Title: Interactors of BRCA1 M1775R versus wild-type BRCA1 in etoposide-treated human MDA-MB-231 cells

FLAG-tagged wild-type BRCA1 or the M1775R variant was immunopurified from MDA-MB-231 breast cancer cells treated with etoposide, which poisons topoisomerase II and causes DNA double-strand breaks. M1775R lies in the C-terminal BRCT domains and disrupts the pocket that binds phosphorylated partners such as Abraxas, BRIP1 and CtIP.

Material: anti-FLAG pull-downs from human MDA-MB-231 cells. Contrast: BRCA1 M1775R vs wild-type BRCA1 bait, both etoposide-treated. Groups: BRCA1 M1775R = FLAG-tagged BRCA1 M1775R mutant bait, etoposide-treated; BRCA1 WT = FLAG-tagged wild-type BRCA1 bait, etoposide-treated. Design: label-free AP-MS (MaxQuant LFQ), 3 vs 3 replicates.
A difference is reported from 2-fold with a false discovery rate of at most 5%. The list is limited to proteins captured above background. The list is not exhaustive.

Of 1123 proteins compared, 1 was higher and 6 lower in “BRCA1 M1775R” than in “BRCA1 WT”.

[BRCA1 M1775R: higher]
- ARL1 ADP-ribosylation factor-like protein 1; 2.1-fold, 3/3 agree

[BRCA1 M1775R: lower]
- MLH1 DNA mismatch repair protein Mlh1; 42-fold, 2/2 agree
- BARD1 BRCA1-associated RING domain protein 1; 22-fold, 3/3 agree

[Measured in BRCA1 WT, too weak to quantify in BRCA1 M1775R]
- BABAM2 BRISC and BRCA1-A complex member 2; 3/3 replicates
- UIMC1 BRCA1-A complex subunit RAP80; 3/3 replicates
- BRCC3 Lys-63-specific deubiquitinase BRCC36; 3/3 replicates
- ABRAXAS1 BRCA1-A complex subunit Abraxas 1; 3/3 replicates

Consistent with a broken phospho-binding pocket, the BRCA1-A complex subunits were not detected with the M1775R bait. MLH1 and BARD1 were also strongly reduced, by about 42- and 22-fold. Part of these drops could reflect lower recovery of a destabilised bait.